Rab32 Rab32, isoform B in Drosophila melanogaster

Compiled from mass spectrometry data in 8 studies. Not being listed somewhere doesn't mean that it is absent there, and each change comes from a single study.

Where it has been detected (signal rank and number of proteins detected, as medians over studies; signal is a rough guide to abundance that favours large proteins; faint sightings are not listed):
head: rank 580 of 5100 (2 studies, 360 to 790)
testis: rank 1100 of 5700 (1 study)
whole body: rank 1500 of 4300 (2 studies, 630 to 2300)
prepupa: rank 2000 of 6900 (1 study)
larva: rank 2100 of 5100 (2 studies, 2000 to 2200)

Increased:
Lsp2 knockdown vs control, in Drosophila melanogaster prepupae: 1.8x (n=6)

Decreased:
P. entomophila infection (16 h) vs uninfected, in dissected guts of adult female Drosophila melanogaster: 2.4x (n=5)

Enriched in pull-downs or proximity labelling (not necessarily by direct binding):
active TurboID-Rab2 Q65L vs inactive TurboID-Rab2 S20N, in streptavidin pull-downs of biotinylated proteins from flies with pan-neuronal expression of TurboID-Rab2: 5.5x (n=4)